MT-ATP6 – ATP synthase F(0) complex subunit a in Homo sapiens [P00846] (entries 1 to 204 of 409)

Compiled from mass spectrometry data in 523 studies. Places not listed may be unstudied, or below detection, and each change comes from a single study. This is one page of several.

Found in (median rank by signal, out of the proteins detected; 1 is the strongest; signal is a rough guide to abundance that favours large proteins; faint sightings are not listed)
  jejunal mucosa  rank 210 of 6400 (1 study)
  microglia  rank 220 of 7200 (1 study)
  IMR-90 cells  rank 230 of 7500 (1 study)
  jejunal enterocytes  rank 220 of 6200 (1 study)
  iPSC-derived dopaminergic neurons  rank 260 of 8800 (1 study)
  HepaRG cells  rank 140 of 2400 (1 study)
  temporal cortex  rank 220 of 5300 (1 study)
  temporal artery  rank 210 of 4200 (1 study)
  jejunal enteroids  rank 280 of 6700 (1 study)
  NCI-H660 cells  rank 360 of 9500 (1 study)
  heart  rank 250 of 4200 (3 studies, 120 to 410)
  occipital artery  rank 300 of 4200 (1 study)
  iPSC-derived microglia  rank 330 of 5000 (2 studies, 320 to 340)
  diffuse intrinsic pontine glioma cells  rank 290 of 3800 (1 study)
  myocardium  rank 290 of 2800 (1 study)
  left ventricle  rank 410 of 5000 (5 studies, 210 to 2600)
  iPSC-derived neurons  rank 490 of 6900 (3 studies, 280 to 850)
  BE(2)-C cells  rank 520 of 7400 (1 study)
  HEK293 Flp-In cells  rank 590 of 8400 (1 study)
  brain  rank 500 of 5500 (2 studies, 390 to 600)
  heart left ventricle  rank 450 of 4300 (4 studies, 360 to 1800)
  cardiac organoids  rank 560 of 6600 (1 study)
  skeletal muscle  rank 340 of 2400 (13 studies, middle half 180 to 490)
  CuFi-5 cells  rank 430 of 3700 (1 study)
  anterior lens capsule  rank 520 of 5500 (1 study)
  soleus muscle  rank 500 of 4700 (2 studies, 160 to 840)
  neural stem cells  rank 690 of 8400 (2 studies, 640 to 750)
  brainstem  rank 490 of 4000 (1 study)
  skin organoid epidermis  rank 690 of 7100 (1 study)
  CD4+ T cells  rank 760 of 7700 (2 studies, 590 to 940)
  kidney endothelial cells  rank 800 of 8500 (1 study)
  glioma stem cells  rank 750 of 7000 (1 study)
  hepatocyte spheroids  rank 560 of 3700 (1 study)
  kidney  rank 530 of 3200 (3 studies, 380 to 1600)
  bile duct  rank 640 of 4600 (1 study)
  liver endothelial cells  rank 890 of 8400 (1 study)
  primary hepatocytes  rank 680 of 4900 (3 studies, 300 to 860)
  prostate cancer organoids  rank 820 of 7100 (1 study)
  aortic endothelial cells  rank 900 of 8600 (1 study)
  skin tumor  rank 580 of 3500 (2 studies, 310 to 840)
  olfactory bulb  rank 560 of 3300 (1 study)
  blood outgrowth endothelial cells  rank 920 of 8300 (1 study)
  lung endothelial cells  rank 940 of 8500 (1 study)
  KM12 cells  rank 860 of 6700 (1 study)
  sperm  rank 670 of 4000 (7 studies, 230 to 1500)
  NCI-H23 cells  rank 780 of 5400 (2 studies, 490 to 1100)
  MFM223 and MDA-MB-231 cells  rank 900 of 6900 (1 study)
  SW1463 cells  rank 1000 of 8600 (1 study)
  AC16 cells  rank 890 of 6500 (2 studies, 580 to 1200)
  fibroblasts  rank 760 of 4700 (3 studies, 520 to 930)
  dermal fibroblasts  rank 840 of 5800 (5 studies, 420 to 2600)
  cardiac endothelial cells  rank 1000 of 8400 (1 study)
  Flp-In T-REx 293 cells  rank 1000 of 8300 (1 study)
  OVCAR-3 cells  rank 980 of 7300 (1 study)
  renal proximal tubular epithelial cells  rank 920 of 6400 (1 study)
  NCI-H2030 cells  rank 820 of 5000 (1 study)
  renal proximal tubular epithelial cells (Homo sapiens with BK polyomavirus)  rank 930 of 6400 (1 study)
  brain endothelial cells  rank 1100 of 8500 (1 study)
  head and neck squamous cell carcinoma tumor  rank 1200 of 9200 (1 study)
  umbilical vein endothelial cells  rank 970 of 5900 (3 studies, 560 to 1500)
  H460 cells  rank 1000 of 6500 (1 study)
  Merkel cell carcinoma xenograft tumor (Homo sapiens with Mus musculus)  rank 1300 of 11000 (1 study)
  AML blasts  rank 990 of 5800 (2 studies, 200 to 1800)
  endothelial colony forming cells  rank 1200 of 8300 (1 study)
  thoracic aorta  rank 1100 of 6800 (1 study)
  liver  rank 920 of 4900 (15 studies, middle half 600 to 1400)
  kidney cortex  rank 920 of 4600 (2 studies, 620 to 1200)
  iPSC-derived cardiomyocyte differentiation culture  rank 890 of 4400 (1 study)
  22Rv1 cells  rank 1100 of 6300 (4 studies, 330 to 3400)
  skeletal muscle fibers  rank 640 of 2200 (7 studies, 310 to 1500)
  T-REx-293 cells  rank 1300 of 8900 (1 study)
  germinal vesicle oocytes  rank 1100 of 6000 (1 study)
  HEK293 cells  rank 1200 of 6800 (28 studies, middle half 720 to 2100)
  iPSC-derived macrophages  rank 1200 of 7200 (2 studies, 1000 to 1400)
  SW620 cells  rank 1200 of 6700 (2 studies, 920 to 1500)
  hepatocytes  rank 950 of 4100 (5 studies, 870 to 1200)
  THP-1 macrophages  rank 1100 of 5500 (4 studies, 420 to 2300)
  KM12SM cells  rank 1200 of 6700 (1 study)
  peripheral blood AML blasts  rank 1200 of 5500 (1 study)
  MCF10A cells  rank 1400 of 7400 (3 studies, 460 to 2900)
  THP-1 cells  rank 1300 of 6100 (5 studies, 1100 to 3700)
  HepG2 cells  rank 1400 of 7700 (9 studies, middle half 950 to 2100)
  cytotrophoblast progenitor cells  rank 890 of 2900 (1 study)
  H441 cells  rank 1200 of 5500 (2 studies)
  peripheral blood leukemia cells  rank 1300 of 5600 (3 studies, 1200 to 1400)
  liver metastasis  rank 1400 of 7000 (1 study)
  MV4-11 cells  rank 1300 of 6000 (5 studies, 490 to 3900)
  KM12C cells  rank 1400 of 6800 (1 study)
  HT-29 cells  rank 1700 of 9100 (3 studies, 1100 to 1800)
  HMy2.C1R cells  rank 1600 of 7700 (1 study)
  substantia nigra  rank 1300 of 5000 (2 studies, 1000 to 1600)
  bone marrow stromal cells  rank 970 of 2800 (2 studies, 940 to 1000)
  glioblastoma cells  rank 1300 of 5000 (4 studies, 700 to 1700)
  monocyte-derived macrophages  rank 1400 of 5700 (5 studies, 590 to 2100)
  placental villi (Homo sapiens with Zika virus)  rank 1100 of 3200 (1 study)
  cholangiocytes  rank 1600 of 7500 (1 study)
  CD8+ T cell clones  rank 1000 of 2800 (1 study)
  colon goblet cells  rank 1600 of 6800 (1 study)
  AGS cells  rank 1400 of 5300 (3 studies, 1200 to 1500)
  SW480 cells  rank 1600 of 6900 (3 studies, 1400 to 2000)
  placental villi  rank 1100 of 3200 (1 study)
  Capan-2 cells  rank 1400 of 4900 (1 study)
  prefrontal cortex  rank 760 of 1500 (1 study)
  semen  rank 840 of 1800 (1 study)
  HD-MB03 cells  rank 1300 of 4300 (2 studies, 840 to 1800)
  LUHMES cells  rank 1400 of 4700 (2 studies, 1000 to 1700)
  urinary bladder  rank 1400 of 4600 (1 study)
  HPNE cells  rank 1400 of 4900 (1 study)
  air-liquid interface bronchial epithelial cultures (Homo sapiens with Rhinovirus C)  rank 890 of 1900 (1 study)
  prostate cancer cells  rank 1900 of 8400 (2 studies, 1500 to 2200)
  K562 cells  rank 1700 of 7000 (10 studies, middle half 1300 to 2300)
  hepatic stellate cells  rank 1600 of 6400 (1 study)
  colorectal tumor  rank 1600 of 6100 (3 studies, 1300 to 2000)
  platelets  rank 1300 of 3800 (2 studies, 660 to 1900)
  HPAF-II cells  rank 1500 of 4900 (1 study)
  U-87 MG cells  rank 1500 of 5400 (2 studies, 1400 to 1700)
  intestinal organoid monolayers (Homo sapiens with microbial community)  rank 1700 of 6300 (1 study)
  Ishikawa cells  rank 1300 of 3900 (1 study)
  A431 cells  rank 1700 of 6200 (2 studies, 880 to 2500)
  pericytes  rank 1800 of 6500 (1 study)
  N/TERT-1 keratinocytes  rank 1800 of 6900 (1 study)
  Jurkat cells  rank 1800 of 6800 (5 studies, 27 to 4400)
  HEK293T cells  rank 1800 of 6300 (17 studies, middle half 1400 to 2700)
  iPSC-derived cardiomyocytes  rank 1700 of 6100 (4 studies, 130 to 2800)
  glioblastoma stem cells  rank 1200 of 2900 (2 studies, 700 to 1700)
  cultured cancer cells  rank 2100 of 8300 (1 study)
  astrocytes  rank 1600 of 4800 (2 studies, 1200 to 1900)
  DLD-1 cells  rank 2200 of 8900 (3 studies, 1500 to 2600)
  OV81.2 cells  rank 1900 of 7200 (1 study)
  myotubes  rank 1200 of 2500 (1 study)
  CD34+ bone marrow cells  rank 1500 of 4100 (1 study)
  lung adenocarcinoma cells  rank 2000 of 7100 (2 studies, 510 to 3400)
  HPB-ALL cells  rank 1300 of 3200 (1 study)
  UM-UC-3 cells  rank 1700 of 5200 (1 study)
  trophectoderm-like cells  rank 2200 of 8600 (1 study)
  enteroids  rank 1900 of 6300 (1 study)
  metastatic pancreatic ductal adenocarcinoma tumor  rank 2000 of 7000 (1 study)
  2-cell embryo  rank 1900 of 6100 (1 study)
  ovarian tumor  rank 2200 of 8100 (2 studies, 820 to 3500)
  SaOS-2 cells  rank 1800 of 5400 (2 studies, 720 to 2800)
  skin  rank 1500 of 4000 (2 studies, 820 to 2300)
  articular chondrocytes  rank 2100 of 7200 (1 study)
  keratinocytes  rank 1500 of 3900 (4 studies, 780 to 2300)
  B-ALL cells  rank 1100 of 1800 (1 study)
  MelJuso cells  rank 1500 of 3400 (1 study)
  T cells  rank 1500 of 3400 (2 studies, 1300 to 1700)
  cancer-associated fibroblasts  rank 2100 of 6700 (2 studies, 1300 to 2800)
  SUP-T1 cells  rank 1400 of 3100 (1 study)
  Caco-2 cells  rank 1700 of 4500 (3 studies, 710 to 4100)
  3D bone model  rank 1500 of 3300 (1 study)
  SKOV3-IP1 cells  rank 2000 of 6300 (1 study)
  naive T cells  rank 1900 of 5400 (1 study)
  tumor-associated macrophages  rank 1800 of 4700 (2 studies, 1600 to 1900)
  stem cell-derived cardiomyocyte aggregates  rank 1600 of 4000 (1 study)
  A549 cells  rank 2200 of 7100 (12 studies, middle half 1800 to 3000)
  SH-SY5Y cells  rank 2300 of 7500 (8 studies, middle half 1400 to 3400)
  mobilized peripheral blood CD34+ cells  rank 2400 of 8300 (1 study)
  HAP1 cells  rank 2200 of 7300 (6 studies, 760 to 5100)
  LP-1 cells  rank 2400 of 8100 (1 study)
  RH36 cells  rank 1700 of 4300 (1 study)
  leukemic stem/progenitor cells  rank 2400 of 7800 (1 study)
  white matter  rank 1900 of 5200 (2 studies, 600 to 3300)
  glioblastoma primary cells  rank 1500 of 3200 (1 study)
  H1299 cells  rank 2300 of 7500 (2 studies, 870 to 3800)
  cerebral cortex  rank 2100 of 6100 (2 studies, 1100 to 3100)
  thyroid gland  rank 1700 of 4100 (2 studies, 1100 to 2400)
  TT cells  rank 2400 of 8100 (1 study)
  MCF-7 cells  rank 1900 of 4600 (7 studies, 650 to 2300)
  PC-3 cells  rank 2400 of 7200 (4 studies, 750 to 3300)
  HUVEC  rank 2600 of 8500 (3 studies, 1100 to 3600)
  Calu-3 cells  rank 2500 of 7400 (2 studies, 1200 to 3700)
  RCC4 cells  rank 2300 of 6300 (1 study)
  hippocampal graft (Homo sapiens with Mus musculus)  rank 2500 of 7600 (1 study)
  SK-HEP-1 cells  rank 1700 of 3600 (1 study)
  HEL cells  rank 2100 of 5500 (1 study)
  memory T cells  rank 2200 of 5500 (1 study)
  cerebral organoids  rank 2400 of 6800 (3 studies, 2100 to 2900)
  iPSC-derived astrocytes  rank 2400 of 6800 (4 studies, 2300 to 2700)
  T47D cells  rank 2300 of 6400 (2 studies, 400 to 4300)
  colorectal cancer organoids  rank 2400 of 6400 (1 study)
  RD cells  rank 2600 of 7700 (2 studies, 2000 to 3200)
  bladder cancer cell lines  rank 2100 of 4900 (1 study)
  HBEC3-KT cells  rank 2000 of 4600 (1 study)
  muscle-tendon tissue  rank 1600 of 3000 (1 study)
  monocytes  rank 1600 of 3000 (1 study)
  blood neutrophils  rank 1900 of 4000 (4 studies, 1300 to 2900)
  left ventricle myocardium  rank 1600 of 2800 (1 study)
  craniopharyngioma  rank 1800 of 3600 (1 study)
  intestinal epithelial cell monolayers  rank 2200 of 5500 (1 study)
  HL-60 cells  rank 2300 of 5500 (2 studies, 1800 to 2700)
  ascending colon  rank 1500 of 2300 (1 study)
  bronchial epithelial cells  rank 1900 of 3700 (1 study)
  MDA-MB-231 cells  rank 2200 of 5000 (10 studies, middle half 1300 to 2600)
  HFF-1 cells  rank 2600 of 7200 (2 studies, 2400 to 2900)
  HCT116 cells  rank 2600 of 7200 (13 studies, middle half 1700 to 4300)
  SUM159PT cells  rank 2500 of 6400 (2 studies, 340 to 4700)
  OE33 cells  rank 2300 of 5500 (1 study)
  COR-L24 cells  rank 2900 of 8500 (1 study)
  OPM-2 cells  rank 2900 of 8100 (1 study)
  Panc-1 cells  rank 2600 of 6600 (3 studies, 1000 to 3300)
  NB1 cells  rank 2900 of 8300 (2 studies, 2500 to 3400)
  Kasumi-1 cells  rank 2300 of 5200 (2 studies, 1200 to 3500)
  liver spheroids  rank 2000 of 3700 (2 studies, 730 to 3200)
  WM239A cells  rank 2800 of 7200 (1 study)